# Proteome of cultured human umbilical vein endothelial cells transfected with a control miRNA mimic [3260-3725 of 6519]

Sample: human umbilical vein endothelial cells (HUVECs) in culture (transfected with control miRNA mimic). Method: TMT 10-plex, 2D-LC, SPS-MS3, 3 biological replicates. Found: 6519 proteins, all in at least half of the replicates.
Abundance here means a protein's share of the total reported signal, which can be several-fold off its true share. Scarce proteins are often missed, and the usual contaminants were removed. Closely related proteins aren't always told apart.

Gene,Accession,Protein,Abundance (ppm)
RILPL1,Q5EBL4,RILP-like protein 1,23
TIMM8B,Q9Y5J9,Mitochondrial import inner membrane translocase subunit Tim8 B,23
DOCK2,Q92608,Dedicator of cytokinesis protein 2,23
ITPRIP,Q8IWB1,"Inositol 1,4,5-trisphosphate receptor-interacting protein",23
PLP2,Q04941,Proteolipid protein 2,23
SYNE1,Q8NF91,Nesprin-1,23
CCDC134,Q9H6E4,Coiled-coil domain-containing protein 134,23
CDC16,Q13042,Cell division cycle protein 16 homolog,23
TRAPPC5,Q8IUR0,Trafficking protein particle complex subunit 5,23
TGFBI,Q15582,Transforming growth factor-beta-induced protein ig-h3,23
NDUFB6,O95139,NADH dehydrogenase [ubiquinone] 1 beta subcomplex subunit 6,23
INTS3,Q68E01,Integrator complex subunit 3,23
CFI,P05156,Complement factor I,23
MRPL50,Q8N5N7,Large ribosomal subunit protein mL50,23
WASHC3,Q9Y3C0,WASH complex subunit 3,23
PLEKHO2,Q8TD55,Pleckstrin homology domain-containing family O member 2,23
RMDN1,Q96DB5,Regulator of microtubule dynamics protein 1,23
AKAP8,O43823,A-kinase anchor protein 8,23
METTL26,Q96S19,Methyltransferase-like 26,23
MICU2,Q8IYU8,"Calcium uptake protein 2, mitochondrial",23
CIP2A,Q8TCG1,Protein CIP2A,23
INTS14,Q96SY0,Integrator complex subunit 14,23
ZC3H4,Q9UPT8,Zinc finger CCCH domain-containing protein 4,23
UFSP2,Q9NUQ7,Ufm1-specific protease 2,23
PAK4,O96013,Serine/threonine-protein kinase PAK 4,23
GNPDA2,Q8TDQ7,Glucosamine-6-phosphate deaminase 2,23
GTPBP10,A4D1E9,GTP-binding protein 10,23
SRPX,P78539,Sushi repeat-containing protein SRPX,23
SMARCA1,P28370,SWI/SNF-related matrix-associated actin-dependent regulator of chromatin subfamily A member 1,23
RBPMS,Q93062,RNA-binding protein with multiple splicing,23
NCOA5,Q9HCD5,Nuclear receptor coactivator 5,23
NFKB2,Q00653,Nuclear factor NF-kappa-B p100 subunit,23
RABIF,P47224,Guanine nucleotide exchange factor MSS4,23
MT-ND1,P03886,NADH-ubiquinone oxidoreductase chain 1,23
RABL3,Q5HYI8,Rab-like protein 3,23
TGOLN2,O43493,Trans-Golgi network integral membrane protein 2,23
EHMT2,Q96KQ7,Histone-lysine N-methyltransferase EHMT2,23
BABAM2,Q9NXR7,BRISC and BRCA1-A complex member 2,23
CDC123,O75794,Translation initiation factor eIF2 assembly protein,23
SLC4A7,Q9Y6M7,Sodium bicarbonate cotransporter 3,23
EPB41,P11171,Protein 4.1,23
MGAT1,P26572,"Alpha-1,3-mannosyl-glycoprotein 2-beta-N-acetylglucosaminyltransferase",23
CCNY,Q8ND76,Cyclin-Y,23
ACSS2,Q9NR19,"Acetyl-coenzyme A synthetase, cytoplasmic",23
TEKT3,Q9BXF9,Tektin-3,23
CASC3,O15234,Protein CASC3,23
PPFIA1,Q13136,Liprin-alpha-1,23
PBLD,P30039,Phenazine biosynthesis-like domain-containing protein,23
ZC2HC1A,Q96GY0,Zinc finger C2HC domain-containing protein 1A,23
VPS51,Q9UID3,Vacuolar protein sorting-associated protein 51 homolog,23
ASH2L,Q9UBL3,Set1/Ash2 histone methyltransferase complex subunit ASH2,23
TELO2,Q9Y4R8,Telomere length regulation protein TEL2 homolog,23
BCL2L1,Q07817,Bcl-2-like protein 1,23
LSS,P48449,Lanosterol synthase,23
SETD7,Q8WTS6,Histone-lysine N-methyltransferase SETD7,23
UBAP1,Q9NZ09,Ubiquitin-associated protein 1,23
SEPTIN6,Q14141,Septin-6,23
GTF2B,Q00403,Transcription initiation factor IIB,23
RFC5,P40937,Replication factor C subunit 5,23
NOL7,Q9UMY1,U3 small nucleolar RNA-associated protein NOL7,23
SLC39A10,Q9ULF5,Zinc transporter ZIP10,22
MPC2,O95563,Mitochondrial pyruvate carrier 2,22
LRRC8C,Q8TDW0,Volume-regulated anion channel subunit LRRC8C,22
RBM27,Q9P2N5,RNA-binding protein 27,22
GLTP,Q9NZD2,Glycolipid transfer protein,22
DDB2,Q92466,DNA damage-binding protein 2,22
ARHGAP24,Q8N264,Rho GTPase-activating protein 24,22
PCCB,P05166,"Propionyl-CoA carboxylase beta chain, mitochondrial",22
ERI1,Q8IV48,3'-5' exoribonuclease 1,22
HSPA13,P48723,Heat shock 70 kDa protein 13,22
TOM1L2,Q6ZVM7,TOM1-like protein 2,22
NMRAL1,Q9HBL8,NmrA-like family domain-containing protein 1,22
SRA1,Q9HD15,Steroid receptor RNA activator 1,22
CNOT10,Q9H9A5,CCR4-NOT transcription complex subunit 10,22
NTN4,Q9HB63,Netrin-4,22
UIMC1,Q96RL1,BRCA1-A complex subunit RAP80,22
VPS26C,O14972,Vacuolar protein sorting-associated protein 26C,22
RPL36A,P83881,Large ribosomal subunit protein eL42,22
LYRM7,Q5U5X0,Complex III assembly factor LYRM7,22
ABHD11,Q8NFV4,sn-1-specific diacylglycerol lipase ABHD11,22
RB1,P06400,Retinoblastoma-associated protein,22
MTM1,Q13496,Myotubularin,22
ERCC2,P18074,General transcription and DNA repair factor IIH helicase subunit XPD,22
GCLC,P48506,Glutamate--cysteine ligase catalytic subunit,22
GABARAP,O95166,Gamma-aminobutyric acid receptor-associated protein,22
MINK1,Q8N4C8,Misshapen-like kinase 1,22
PPIP5K2,O43314,Inositol hexakisphosphate and diphosphoinositol-pentakisphosphate kinase 2,22
TMEM126A,Q9H061,Transmembrane protein 126A,22
EIF4EBP1,Q13541,Eukaryotic translation initiation factor 4E-binding protein 1,22
CPNE2,Q96FN4,Copine-2,22
SLFN11,Q7Z7L1,Schlafen family member 11,22
PNPO,Q9NVS9,Pyridoxine-5'-phosphate oxidase,22
CDS2,O95674,Phosphatidate cytidylyltransferase 2,22
ANAPC1,Q9H1A4,Anaphase-promoting complex subunit 1,22
LAMTOR2,Q9Y2Q5,Ragulator complex protein LAMTOR2,22
YTHDC1,Q96MU7,YTH domain-containing protein 1,22
MRPS33,Q9Y291,Small ribosomal subunit protein mS33,22
FLAD1,Q8NFF5,FAD synthase,22
IRF2BP2,Q7Z5L9,Interferon regulatory factor 2-binding protein 2,22
PTPN14,Q15678,Tyrosine-protein phosphatase non-receptor type 14,22
BST2,Q10589,Bone marrow stromal antigen 2,22
IGFBP4,P22692,Insulin-like growth factor-binding protein 4,22
CLIP2,Q9UDT6,CAP-Gly domain-containing linker protein 2,22
WRNIP1,Q96S55,ATPase WRNIP1,22
HARS2,P49590,"Histidine--tRNA ligase, mitochondrial",22
ARVCF,O00192,Splicing regulator ARVCF,22
VAMP3,Q15836,Vesicle-associated membrane protein 3,22
NEGR1,Q7Z3B1,Neuronal growth regulator 1,22
CMTR1,Q8N1G2,Cap-specific mRNA (nucleoside-2'-O-)-methyltransferase 1,22
SMARCD2,Q92925,SWI/SNF-related matrix-associated actin-dependent regulator of chromatin subfamily D member 2,22
AGPAT3,Q9NRZ7,1-acyl-sn-glycerol-3-phosphate acyltransferase gamma,22
RAP1B,P61224,Ras-related protein Rap-1b,22
PPWD1,Q96BP3,Peptidylprolyl isomerase domain and WD repeat-containing protein 1,22
HEXIM1,O94992,Protein HEXIM1,22
ALDH1A2,O94788,Retinal dehydrogenase 2,22
UBE2F,Q969M7,NEDD8-conjugating enzyme UBE2F,22
CMBL,Q96DG6,Carboxymethylenebutenolidase homolog,22
BCL10,O95999,B-cell lymphoma/leukemia 10,22
SCLY,Q96I15,Selenocysteine lyase,22
WIPF2,Q8TF74,WAS/WASL-interacting protein family member 2,22
TRAPPC11,Q7Z392,Trafficking protein particle complex subunit 11,21
RPRD2,Q5VT52,Regulation of nuclear pre-mRNA domain-containing protein 2,21
PATL1,Q86TB9,Protein PAT1 homolog 1,21
PPP1R9B,Q96SB3,Neurabin-2,21
CCPG1,Q9ULG6,Cell cycle progression protein 1,21
SLU7,O95391,Pre-mRNA-splicing factor SLU7,21
PAIP1,Q9H074,Polyadenylate-binding protein-interacting protein 1,21
SEC14L2,O76054,SEC14-like protein 2,21
DDX52,Q9Y2R4,Probable ATP-dependent RNA helicase DDX52,21
COPS7B,Q9H9Q2,COP9 signalosome complex subunit 7b,21
GID8,Q9NWU2,Glucose-induced degradation protein 8 homolog,21
CD320,Q9NPF0,CD320 antigen,21
TRMT1L,Q7Z2T5,tRNA (guanine(27)-N(2))-dimethyltransferase,21
MRPL3,P09001,Large ribosomal subunit protein uL3m,21
CPSF4,O95639,Cleavage and polyadenylation specificity factor subunit 4,21
COG4,Q9H9E3,Conserved oligomeric Golgi complex subunit 4,21
RPS27A,P62979,Ubiquitin-ribosomal protein eS31 fusion protein,21
DENND3,A2RUS2,DENN domain-containing protein 3,21
H6PD,O95479,GDH/6PGL endoplasmic bifunctional protein,21
BMP2K,Q9NSY1,BMP-2-inducible protein kinase,21
ARHGAP35,Q9NRY4,Rho GTPase-activating protein 35,21
NUP58,Q9BVL2,Nucleoporin p58/p45,21
NDUFB4,O95168,NADH dehydrogenase [ubiquinone] 1 beta subcomplex subunit 4,21
DTX3L,Q8TDB6,E3 ubiquitin-protein ligase DTX3L,21
SCD5,Q86SK9,Stearoyl-CoA desaturase 5,21
ARHGAP5,Q13017,Rho GTPase-activating protein 5,21
VPS45,Q9NRW7,Vacuolar protein sorting-associated protein 45,21
PCYT1A,P49585,Choline-phosphate cytidylyltransferase A,21
RNF14,Q9UBS8,E3 ubiquitin-protein ligase RNF14,21
SRFBP1,Q8NEF9,Serum response factor-binding protein 1,21
SPOCK1,Q08629,Testican-1,21
USP24,Q9UPU5,Ubiquitin carboxyl-terminal hydrolase 24,21
NOB1,Q9ULX3,RNA-binding protein NOB1,21
INTS13,Q9NVM9,Integrator complex subunit 13,21
CTCF,P49711,Transcriptional repressor CTCF,21
LAMA5,O15230,Laminin subunit alpha-5,21
TNPO2,O14787,Transportin-2,21
SLC35B2,Q8TB61,Adenosine 3'-phospho 5'-phosphosulfate transporter 1,21
HIKESHI,Q53FT3,Protein Hikeshi,21
RINT1,Q6NUQ1,RAD50-interacting protein 1,21
PLA2G15,Q8NCC3,Lysosomal phospholipase A and acyltransferase,21
COG8,Q96MW5,Conserved oligomeric Golgi complex subunit 8,21
PDLIM2,Q96JY6,PDZ and LIM domain protein 2,21
FOXK1,P85037,Forkhead box protein K1,21
ABRAXAS2,Q15018,BRISC complex subunit Abraxas 2,21
TRIM26,Q12899,Tripartite motif-containing protein 26,21
MTG1,Q9BT17,Mitochondrial ribosome-associated GTPase 1,21
FADS2,O95864,Acyl-CoA 6-desaturase,21
KDM3B,Q7LBC6,Lysine-specific demethylase 3B,21
PREPL,Q4J6C6,Prolyl endopeptidase-like,21
AFG2A,Q8NB90,ATPase family gene 2 protein homolog A,21
WDR45B,Q5MNZ6,WD repeat domain phosphoinositide-interacting protein 3,21
LANCL2,Q9NS86,LanC-like protein 2,21
CAMSAP2,Q08AD1,Calmodulin-regulated spectrin-associated protein 2,21
THUMPD3,Q9BV44,tRNA (guanine(6)-N(2))-methyltransferase THUMP3,21
NUDT16L1,Q9BRJ7,Tudor-interacting repair regulator protein,21
ALG2,Q9H553,"Alpha-1,3/1,6-mannosyltransferase ALG2",21
FSIP1,Q8NA03,Fibrous sheath-interacting protein 1,21
POLD1,P28340,DNA polymerase delta catalytic subunit,20
TAOK2,Q9UL54,Serine/threonine-protein kinase TAO2,20
EI24,O14681,Etoposide-induced protein 2.4 homolog,20
TOP3B,O95985,DNA topoisomerase 3-beta-1,20
HSPA12B,Q96MM6,Heat shock 70 kDa protein 12B,20
FAM120B,Q96EK7,Constitutive coactivator of peroxisome proliferator-activated receptor gamma,20
GRIN2D,O15399,"Glutamate receptor ionotropic, NMDA 2D",20
DNAJC21,Q5F1R6,DnaJ homolog subfamily C member 21,20
RPS4Y1,P22090,"Small ribosomal subunit protein eS4, Y isoform 1",20
THOC6,Q86W42,THO complex subunit 6,20
UBE2A,P49459,Ubiquitin-conjugating enzyme E2 A,20
GHITM,Q9H3K2,Growth hormone-inducible transmembrane protein,20
LIG1,P18858,DNA ligase 1,20
GET4,Q7L5D6,Golgi to ER traffic protein 4 homolog,20
UCK2,Q9BZX2,Uridine-cytidine kinase 2,20
THOC5,Q13769,THO complex subunit 5,20
LACTB2,Q53H82,Endoribonuclease LACTB2,20
TMED3,Q9Y3Q3,Transmembrane emp24 domain-containing protein 3,20
RBM5,P52756,RNA-binding protein 5,20
CHST14,Q8NCH0,Carbohydrate sulfotransferase 14,20
SENP3,Q9H4L4,Sentrin-specific protease 3,20
CTIF,O43310,CBP80/20-dependent translation initiation factor,20
RAD21,O60216,Double-strand-break repair protein rad21 homolog,20
TRADD,Q15628,Tumor necrosis factor receptor type 1-associated DEATH domain protein,20
SSU72,Q9NP77,RNA polymerase II subunit A C-terminal domain phosphatase SSU72,20
UBE2V2,Q15819,Ubiquitin-conjugating enzyme E2 variant 2,20
MBD3,O95983,Methyl-CpG-binding domain protein 3,20
DCHS1,Q96JQ0,Protocadherin-16,20
CDC23,Q9UJX2,Cell division cycle protein 23 homolog,20
IQGAP3,Q86VI3,Ras GTPase-activating-like protein IQGAP3,20
HTRA3,P83110,Serine protease HTRA3,20
APH1A,Q96BI3,Gamma-secretase subunit APH-1A,20
ATP6V1F,Q16864,V-type proton ATPase subunit F,20
STRN3,Q13033,Striatin-3,20
SLC33A1,O00400,Acetyl-coenzyme A transporter 1,20
MEAK7,Q6P9B6,MTOR-associated protein MEAK7,20
GIT1,Q9Y2X7,ARF GTPase-activating protein GIT1,20
PDHX,O00330,"Pyruvate dehydrogenase protein X component, mitochondrial",20
PRXL2B,Q8TBF2,Prostamide/prostaglandin F synthase,20
GIMAP7,Q8NHV1,GTPase IMAP family member 7,20
NME7,Q9Y5B8,Nucleoside diphosphate kinase homolog 7,20
DNAJC17,Q9NVM6,DnaJ homolog subfamily C member 17,20
GBP2,P32456,Guanylate-binding protein 2,20
PLSCR3,Q9NRY6,Phospholipid scramblase 3,20
SIGLEC10,Q96LC7,Sialic acid-binding Ig-like lectin 10,20
CSTF1,Q05048,Cleavage stimulation factor subunit 1,20
METTL5,Q9NRN9,rRNA N(6)-adenosine-methyltransferase METTL5,20
PDRG1,Q9NUG6,p53 and DNA damage-regulated protein 1,20
LYRM4,Q9HD34,LYR motif-containing protein 4,20
HMGN2,P05204,Non-histone chromosomal protein HMG-17,20
MRPL54,Q6P161,Large ribosomal subunit protein mL54,20
NECAP1,Q8NC96,Adaptin ear-binding coat-associated protein 1,20
FAT4,Q6V0I7,Protocadherin Fat 4,20
TOR1AIP2,Q8NFQ8,Torsin-1A-interacting protein 2,20
RFC2,P35250,Replication factor C subunit 2,20
SGTB,Q96EQ0,Small glutamine-rich tetratricopeptide repeat-containing protein beta,20
NGDN,Q8NEJ9,Neuroguidin,20
KNTC1,P50748,Kinetochore-associated protein 1,20
CCDC137,Q6PK04,Coiled-coil domain-containing protein 137,20
FDX1,P10109,"Adrenodoxin, mitochondrial",19
TMEM87B,Q96K49,Transmembrane protein 87B,19
ELOA,Q14241,Elongin-A,19
CAV2,P51636,Caveolin-2,19
VCPIP1,Q96JH7,Deubiquitinating protein VCPIP1,19
ACTBL2,Q562R1,Beta-actin-like protein 2,19
ZNF346,Q9UL40,Zinc finger protein 346,19
PDXK,O00764,Pyridoxal kinase,19
MRPL20,Q9BYC9,Large ribosomal subunit protein bL20m,19
MIEN1,Q9BRT3,Migration and invasion enhancer 1,19
SLC25A48,Q6ZT89,Solute carrier family 25 member 48,19
SLAIN2,Q9P270,SLAIN motif-containing protein 2,19
ADAMTSL1,Q8N6G6,ADAMTS-like protein 1,19
CCDC9,Q9Y3X0,Coiled-coil domain-containing protein 9,19
RGS3,P49796,Regulator of G-protein signaling 3,19
NDC80,O14777,Kinetochore protein NDC80 homolog,19
TRMT1,Q9NXH9,tRNA (guanine(26)-N(2))-dimethyltransferase,19
TBL3,Q12788,Transducin beta-like protein 3,19
SELENOS,Q9BQE4,Selenoprotein S,19
NLRP14,Q86W24,"NACHT, LRR and PYD domains-containing protein 14",19
SCO1,O75880,"Protein SCO1 homolog, mitochondrial",19
PLPP3,O14495,Phospholipid phosphatase 3,19
DNAJA3,Q96EY1,"DnaJ homolog subfamily A member 3, mitochondrial",19
TTC7B,Q86TV6,Tetratricopeptide repeat protein 7B,19
VPS50,Q96JG6,Syndetin,19
RLIG1,Q8N999,RNA ligase 1,19
EGFL7,Q9UHF1,Epidermal growth factor-like protein 7,19
PPP1R21,Q6ZMI0,Protein phosphatase 1 regulatory subunit 21,19
RRP9,O43818,U3 small nucleolar RNA-interacting protein 2,19
DPP7,Q9UHL4,Dipeptidyl peptidase 2,19
DDX10,Q13206,Probable ATP-dependent RNA helicase DDX10,19
SMARCE1,Q969G3,SWI/SNF-related matrix-associated actin-dependent regulator of chromatin subfamily E member 1,19
WDR33,Q9C0J8,pre-mRNA 3' end processing protein WDR33,19
CGNL1,Q0VF96,Cingulin-like protein 1,19
RNF114,Q9Y508,E3 ubiquitin-protein ligase RNF114,19
MADD,Q8WXG6,MAP kinase-activating death domain protein,19
SHMT1,P34896,"Serine hydroxymethyltransferase, cytosolic",19
TOP2A,P11388,DNA topoisomerase 2-alpha,19
ARL8A,Q96BM9,ADP-ribosylation factor-like protein 8A,19
TAOK1,Q7L7X3,Serine/threonine-protein kinase TAO1,19
MRPL51,Q4U2R6,Large ribosomal subunit protein mL51,19
TRAM1,Q15629,Translocating chain-associated membrane protein 1,19
DRAP1,Q14919,Dr1-associated corepressor,19
LRRC8A,Q8IWT6,Volume-regulated anion channel subunit LRRC8A,19
SHROOM4,Q9ULL8,Protein Shroom4,19
DEGS1,O15121,Sphingolipid delta(4)-desaturase DES1,19
KLHL22,Q53GT1,Kelch-like protein 22,19
PRR14,Q9BWN1,Proline-rich protein 14,19
PCLO,Q9Y6V0,Protein piccolo,19
PTRH1,Q86Y79,Peptidyl-tRNA hydrolase,19
EXOSC9,Q06265,Exosome complex component RRP45,19
LTBP2,Q14767,Latent-transforming growth factor beta-binding protein 2,19
STAT2,P52630,Signal transducer and activator of transcription 2,19
ARL2BP,Q9Y2Y0,ADP-ribosylation factor-like protein 2-binding protein,19
RHOB,P62745,Rho-related GTP-binding protein RhoB,19
RAB27A,P51159,Ras-related protein Rab-27A,19
RNASEH2A,O75792,Ribonuclease H2 subunit A,19
ASAP2,O43150,"Arf-GAP with SH3 domain, ANK repeat and PH domain-containing protein 2",19
VPS39,Q96JC1,Vam6/Vps39-like protein,19
PHF23,Q9BUL5,PHD finger protein 23,19
NCDN,Q9UBB6,Neurochondrin,19
MRPL10,Q7Z7H8,Large ribosomal subunit protein uL10m,19
OSBPL3,Q9H4L5,Oxysterol-binding protein-related protein 3,18
GLA,P06280,Alpha-galactosidase A,18
SRBD1,Q8N5C6,S1 RNA-binding domain-containing protein 1,18
ANTXR2,P58335,Anthrax toxin receptor 2,18
TIA1,P31483,Cytotoxic granule associated RNA binding protein TIA1,18
REPS1,Q96D71,RalBP1-associated Eps domain-containing protein 1,18
PPDPFL,Q8WWR9,Pancreatic progenitor cell differentiation and proliferation factor-like protein,18
ZC3H13,Q5T200,Zinc finger CCCH domain-containing protein 13,18
CHMP6,Q96FZ7,Charged multivesicular body protein 6,18
TBCEL,Q5QJ74,Tubulin-specific chaperone cofactor E-like protein,18
NDC1,Q9BTX1,Nucleoporin NDC1,18
RABAC1,Q9UI14,Prenylated Rab acceptor protein 1,18
BOD1L1,Q8NFC6,Biorientation of chromosomes in cell division protein 1-like 1,18
TMX4,Q9H1E5,Thioredoxin-related transmembrane protein 4,18
SAAL1,Q96ER3,Protein SAAL1,18
SPAG7,O75391,Sperm-associated antigen 7,18
ISOC2,Q96AB3,Isochorismatase domain-containing protein 2,18
IDH3G,P51553,"Isocitrate dehydrogenase [NAD] subunit gamma, mitochondrial",18
ASPSCR1,Q9BZE9,Tether containing UBX domain for GLUT4,18
ZC3H7A,Q8IWR0,Zinc finger CCCH domain-containing protein 7A,18
PEF1,Q9UBV8,Peflin,18
HGH1,Q9BTY7,Protein HGH1 homolog,18
MGST3,O14880,"Glutathione S-transferase 3, mitochondrial",18
ALDH6A1,Q02252,"Methylmalonate-semialdehyde/malonate-semialdehyde dehydrogenase [acylating], mitochondrial",18
DGKA,P23743,Diacylglycerol kinase alpha,18
STX6,O43752,Syntaxin-6,18
USP25,Q9UHP3,Ubiquitin carboxyl-terminal hydrolase 25,18
SPATS2,Q86XZ4,Spermatogenesis-associated serine-rich protein 2,18
HDHD5,Q9BXW7,Haloacid dehalogenase-like hydrolase domain-containing 5,18
POLE3,Q9NRF9,DNA polymerase epsilon subunit 3,18
ANKRD12,Q6UB98,Ankyrin repeat domain-containing protein 12,18
TM9SF1,O15321,Transmembrane 9 superfamily member 1,18
FAM135B,Q49AJ0,Protein FAM135B,18
TTC12,Q9H892,Tetratricopeptide repeat protein 12,18
TERF2IP,Q9NYB0,Telomeric repeat-binding factor 2-interacting protein 1,18
TP53RK,Q96S44,EKC/KEOPS complex subunit TP53RK,18
MAP1A,P78559,Microtubule-associated protein 1A,18
ANAPC7,Q9UJX3,Anaphase-promoting complex subunit 7,18
ZFAND1,Q8TCF1,AN1-type zinc finger protein 1,18
OTUD6B,Q8N6M0,Deubiquitinase OTUD6B,18
FMNL2,Q96PY5,Formin-like protein 2,18
MPG,P29372,DNA-3-methyladenine glycosylase,18
H1-2,P16403,Histone H1.2,18
NEU1,Q99519,Sialidase-1,18
FYN,P06241,Tyrosine-protein kinase Fyn,18
RBCK1,Q9BYM8,RanBP-type and C3HC4-type zinc finger-containing protein 1,18
MDK,P21741,Midkine,18
MYEF2,Q9P2K5,Myelin expression factor 2,18
MTCL1,Q9Y4B5,Microtubule cross-linking factor 1,18
RABGEF1,Q9UJ41,Rab5 GDP/GTP exchange factor,18
SHFL,Q9NUL5,Shiftless antiviral inhibitor of ribosomal frameshifting protein,18
CALCOCO2,Q13137,Calcium-binding and coiled-coil domain-containing protein 2,18
LAMTOR3,Q9UHA4,Ragulator complex protein LAMTOR3,18
GPHN,Q9NQX3,Gephyrin,18
ZBTB34,Q8NCN2,Zinc finger and BTB domain-containing protein 34,18
POLR1E,Q9GZS1,DNA-directed RNA polymerase I subunit RPA49,18
JMJD1C,Q15652,Probable JmjC domain-containing histone demethylation protein 2C,18
PAXX,Q9BUH6,Protein PAXX,18
DDX19B,Q9UMR2,ATP-dependent RNA helicase DDX19B,18
TTC4,O95801,Tetratricopeptide repeat protein 4,18
NDUFA3,O95167,NADH dehydrogenase [ubiquinone] 1 alpha subcomplex subunit 3,17
MOCS2,O96007,Molybdopterin synthase catalytic subunit,17
PSMG4,Q5JS54,Proteasome assembly chaperone 4,17
MAP2,P11137,Microtubule-associated protein 2,17
CRLF3,Q8IUI8,Cytokine receptor-like factor 3,17
NCBP2,P52298,Nuclear cap-binding protein subunit 2,17
MNDA,P41218,Myeloid cell nuclear differentiation antigen,17
INTS9,Q9NV88,Integrator complex subunit 9,17
LUM,P51884,Lumican,17
ERGIC2,Q96RQ1,Endoplasmic reticulum-Golgi intermediate compartment protein 2,17
ACSF2,Q96CM8,"Medium-chain acyl-CoA ligase ACSF2, mitochondrial",17
EXOC6B,Q9Y2D4,Exocyst complex component 6B,17
ITGB4,P16144,Integrin beta-4,17
COG3,Q96JB2,Conserved oligomeric Golgi complex subunit 3,17
GPALPP1,Q8IXQ4,GPALPP motifs-containing protein 1,17
AXL,P30530,Tyrosine-protein kinase receptor UFO,17
C9orf78,Q9NZ63,Splicing factor C9orf78,17
LDAH,Q9H6V9,Lipid droplet-associated hydrolase,17
FILIP1L,Q4L180,Filamin A-interacting protein 1-like,17
CHD2,O14647,Chromodomain-helicase-DNA-binding protein 2,17
TACC2,O95359,Transforming acidic coiled-coil-containing protein 2,17
NUDT3,O95989,Diphosphoinositol polyphosphate phosphohydrolase 1,17
STAT5B,P51692,Signal transducer and activator of transcription 5B,17
ITPRID2,P28290,Protein ITPRID2,17
COQ9,O75208,"Ubiquinone biosynthesis protein COQ9, mitochondrial",17
EPN2,O95208,Epsin-2,17
NUDT1,P36639,Oxidized purine nucleoside triphosphate hydrolase,17
SRSF10,O75494,Serine/arginine-rich splicing factor 10,17
COMMD6,Q7Z4G1,COMM domain-containing protein 6,17
UTP6,Q9NYH9,U3 small nucleolar RNA-associated protein 6 homolog,17
TMEM87A,Q8NBN3,Transmembrane protein 87A,17
MED9,Q9NWA0,Mediator of RNA polymerase II transcription subunit 9,17
OCRL,Q01968,Inositol polyphosphate 5-phosphatase OCRL,17
DCK,P27707,Deoxycytidine kinase,17
MRPS34,P82930,Small ribosomal subunit protein mS34,17
TAX1BP1,Q86VP1,Tax1-binding protein 1,17
RAB3B,P20337,Ras-related protein Rab-3B,17
SYNM,O15061,Synemin,17
QTRT2,Q9H974,Queuine tRNA-ribosyltransferase accessory subunit 2,17
GALNT6,Q8NCL4,Polypeptide N-acetylgalactosaminyltransferase 6,17
C15orf40,Q8WUR7,UPF0235 protein C15orf40,17
CHAC2,Q8WUX2,Glutathione-specific gamma-glutamylcyclotransferase 2,17
RIMOC1,A6NDU8,RAB7A-interacting MON1-CCZ1 complex subunit 1,17
ORC2,Q13416,Origin recognition complex subunit 2,17
FASTKD5,Q7L8L6,"FAST kinase domain-containing protein 5, mitochondrial",17
SUGP1,Q8IWZ8,SURP and G-patch domain-containing protein 1,17
GRAP,Q13588,GRB2-related adapter protein,17
TOR4A,Q9NXH8,Torsin-4A,17
PLSCR4,Q9NRQ2,Phospholipid scramblase 4,17
PSPH,P78330,Phosphoserine phosphatase,17
ENPP4,Q9Y6X5,Bis(5'-adenosyl)-triphosphatase ENPP4,17
SLC4A2,P04920,Anion exchange protein 2,16
PACS1,Q6VY07,Phosphofurin acidic cluster sorting protein 1,16
LMO7,Q8WWI1,LIM domain only protein 7,16
STX18,Q9P2W9,Syntaxin-18,16
COMMD10,Q9Y6G5,COMM domain-containing protein 10,16
SIAE,Q9HAT2,Sialate O-acetylesterase,16
GGT5,P36269,Glutathione hydrolase 5 proenzyme,16
ECSCR,Q19T08,Endothelial cell-specific chemotaxis regulator,16
ENDOG,Q14249,"Endonuclease G, mitochondrial",16
DDX3Y,O15523,ATP-dependent RNA helicase DDX3Y,16
PSMG1,O95456,Proteasome assembly chaperone 1,16
LRP10,Q7Z4F1,Low-density lipoprotein receptor-related protein 10,16
KDM3A,Q9Y4C1,Lysine-specific demethylase 3A,16
EIF2AK4,Q9P2K8,eIF-2-alpha kinase GCN2,16
SULT1A3,P0DMM9,Sulfotransferase 1A3,16
RAB11B,Q15907,Ras-related protein Rab-11B,16
CNOT3,O75175,CCR4-NOT transcription complex subunit 3,16
COG5,Q9UP83,Conserved oligomeric Golgi complex subunit 5,16
MECR,Q9BV79,"Enoyl-[acyl-carrier-protein] reductase, mitochondrial",16
GATAD2A,Q86YP4,Transcriptional repressor p66-alpha,16
MORC2,Q9Y6X9,ATPase MORC2,16
YTHDC2,Q9H6S0,3'-5' RNA helicase YTHDC2,16
RBM33,Q96EV2,RNA-binding protein 33,16
BFAR,Q9NZS9,Bifunctional apoptosis regulator,16
BSDC1,Q9NW68,BSD domain-containing protein 1,16
TRAF6,Q9Y4K3,TNF receptor-associated factor 6,16
CDC42EP2,O14613,Cdc42 effector protein 2,16
RBM22,Q9NW64,Pre-mRNA-splicing factor RBM22,16
SYNE2,Q8WXH0,Nesprin-2,16
MMGT1,Q8N4V1,ER membrane protein complex subunit 5,16
NT5C,Q8TCD5,"5'(3')-deoxyribonucleotidase, cytosolic type",16
INIP,Q9NRY2,SOSS complex subunit C,16
GTF3C2,Q8WUA4,General transcription factor 3C polypeptide 2,16
CTNNAL1,Q9UBT7,Alpha-catulin,16
GSK3A,P49840,Glycogen synthase kinase-3 alpha,16
ETV6,P41212,Transcription factor ETV6,16
SIL1,Q9H173,Nucleotide exchange factor SIL1,16
LSM1,O15116,U6 snRNA-associated Sm-like protein LSm1,16
SMARCD1,Q96GM5,SWI/SNF-related matrix-associated actin-dependent regulator of chromatin subfamily D member 1,16
PPHLN1,Q8NEY8,Periphilin-1,16
PEAK1,Q9H792,Inactive tyrosine-protein kinase PEAK1,16
EPHB4,P54760,Ephrin type-B receptor 4,16
ADIRF,Q15847,Adipogenesis regulatory factor,16
RNASE1,P07998,Ribonuclease pancreatic,16
SURF6,O75683,Surfeit locus protein 6,16
MTMR2,Q13614,"Phosphatidylinositol-3,5-bisphosphate 3-phosphatase MTMR2",16
RRAGA,Q7L523,Ras-related GTP-binding protein A,16
NOP16,Q9Y3C1,Nucleolar protein 16,16
SNX7,Q9UNH6,Sorting nexin-7,16
MRPL53,Q96EL3,Large ribosomal subunit protein mL53,16
LSM14B,Q9BX40,Protein LSM14 homolog B,16
MGLL,Q99685,Monoglyceride lipase,16
DHRS7,Q9Y394,Dehydrogenase/reductase SDR family member 7,16
HMG20A,Q9NP66,High mobility group protein 20A,16
XXYLT1,Q8NBI6,Xyloside xylosyltransferase 1,16
HAGH,Q16775,"Hydroxyacylglutathione hydrolase, mitochondrial",16